**Siglec12 (Sialic acid-binding Ig-like lectin 12), Mus musculus**

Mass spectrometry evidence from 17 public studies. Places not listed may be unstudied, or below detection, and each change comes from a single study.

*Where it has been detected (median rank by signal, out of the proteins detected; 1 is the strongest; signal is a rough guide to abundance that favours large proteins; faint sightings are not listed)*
- Hoxb8-derived neutrophils  rank 880 of 3900 (1 study)
- bone marrow neutrophils  rank 1600 of 4100 (2 studies, 1300 to 1900)
- splenic red pulp macrophages  rank 2500 of 6400 (1 study)
- lung neutrophils  rank 2100 of 4200 (1 study)
- blood myeloid cells  rank 2800 of 6000 (1 study)
- forearm bone  rank 3100 of 6400 (1 study)
- liver-recruited macrophages  rank 2600 of 4600 (1 study)
- femur  rank 3100 of 6200 (1 study)
- pelvis  rank 3100 of 6100 (1 study)
- immortalized macrophages  rank 3100 of 4900 (1 study)

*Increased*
- Compound 27 Elovl1 inhibitor (5 days) vs vehicle [cytoplasmic fraction of bone marrow cells from INR leukemic mice co-cultured with bone marrow endothelial cells]: 1.6x (n=3)
- day 4 neutrophils vs day 0 progenitors, control cells [neutrophils differentiated from mouse Hoxb8 cells for 4 days vs mouse Hoxb8 cell-derived progenitors, before differentiation]: quantified only in d4 control (n=3)
- LPS (24 h) vs untreated, in wild type cells [immortalized adult-derived mouse microglial (IMG) cells]: 5.5x (n=3)
- LPS (24 h) vs untreated, in Kdm5b knockout cells [immortalized adult-derived mouse microglial (IMG) cells]: 5x (n=3)
- C26 tumour-bearing cachexia vs PBS control, both vehicle-treated [liver of adult male CD2F1 mice]: quantified only in cachexia vehicle (n=4)
- imiquimod with vehicle gel vs vehicle gel only [back skin of adult mice]: 6.3x (n=6)
- 4 weeks vs 1 week of age [spleen of C57BL/6J mice]: 1.7x (n=10)

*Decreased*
- GATA-2 -77 enhancer mutant vs wild type [FACS-sorted blood progenitor cells from mice]: 1.7x (n=3)
- CGI-58 ASO vs control ASO, both on CDAHFD [liver of mice fed a choline-deficient, L-amino acid-defined, high-fat diet]: 1.7x (n=6)
- APP NL-G-F knock-in vs wild type, 6 months old [CD11b-positive microglia isolated from cerebrum of mice]: 3.4x (n=3)
- APP NL-G-F knock-in vs wild type, 12 months old [CD11b-positive microglia isolated from cerebrum of mice]: 3x (n=3)